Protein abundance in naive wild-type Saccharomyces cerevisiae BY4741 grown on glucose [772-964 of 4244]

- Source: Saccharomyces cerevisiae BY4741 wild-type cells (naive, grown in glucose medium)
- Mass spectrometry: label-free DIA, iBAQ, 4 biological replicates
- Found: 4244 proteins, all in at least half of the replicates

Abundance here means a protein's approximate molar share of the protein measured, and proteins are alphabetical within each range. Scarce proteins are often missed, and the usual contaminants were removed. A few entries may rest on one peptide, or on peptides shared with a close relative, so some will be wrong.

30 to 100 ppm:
- ABP140
- AIM29
- AIM9
- ALB1
- APD1
- APE1
- ARC18
- ARC19
- ARD1
- ARG4
- ATP16
- ATP7
- BRE5
- CAB4
- CAJ1
- CAP2
- CBC2
- CCW14
- CDC11
- CDC21
- CDC28
- CDC36
- CDC73
- CIR1
- CSL4
- CSR1
- CUE5
- CYC1
- DDP1
- DID2
- DOM34
- DOT5
- EBP2
- ELO3
- EMP24
- EMP47
- END3
- ENP1
- ENT3
- ERG12
- ERG26
- ERG4
- ERV46
- ETT1
- FAA1
- FES1
- FET3
- FMP52
- FOL2
- FSF1
- GAS3
- GBP2
- GCN1
- GDA1
- GEP4
- GGA2
- GLO2
- GLO3
- GON7
- GPP2
- GRE2
- GSP1
- HEM15
- HGH1
- HOG1
- HOM3
- HPM1
- IMP4
- IRC22
- IRC24
- ISD11
- KGD1
- KHA1
- KRE2
- KRE33
- KRE6
- KRI1
- LCB1
- LPX1
- LSM12
- LYS1
- LYS2
- MAM33
- MCR1
- MDH2
- MET14
- MET22
- MGM101
- MIS1
- MTC1
- NAB2
- NAT1
- NFU1
- NHP10
- NIP7
- NOG2
- NOP4
- NPA3
- NSP1
- OLE1
- OST2
- PAC10
- PAN5
- PBP1
- PBP4
- PGA2
- PHB1
- PHO13
- PHO8
- PHO86
- PIN3
- PIR1
- PMT2
- POB3
- PRE4
- PRO1
- PRS4
- PRS5
- PRX1
- PSG1
- QRI1
- RFC1
- RFC3
- RFS1
- RHO3
- RPB11
- RPB2
- RPB4
- RPC17
- RPF2
- RPL21B
- RPL31B
- RPN3
- RPN5
- RPO21
- RRP15
- RRS1
- RSC8
- RSP5
- RTT102
- SCW4
- SEC18
- SEC72
- SER2
- SFH5
- SHS1
- SLA2
- SLC1
- SMI1
- SNC2
- SNF7
- SPN1
- SPT4
- SRP21
- SRP54
- SSA4
- SSH1
- SSO1
- STE24
- SVF1
- SWP1
- TAF12
- TAF9
- TCB3
- TIM23
- TIM50
- TRM1
- TRM8
- TRM82
- TSR4
- TUB3
- TUM1
- UBC4
- UBC9
- UGA1
- UTP15
- VMA9
- YBR085C-A
- YDL012C
- YDL086W
- YDL109C
- YET3
- YHM2
- YIP3
- YJL068C
- YJU3
- YMR027W
- YMR074C
- YNL108C
- YPR172W
- YPT52
- YRA2
- YTM1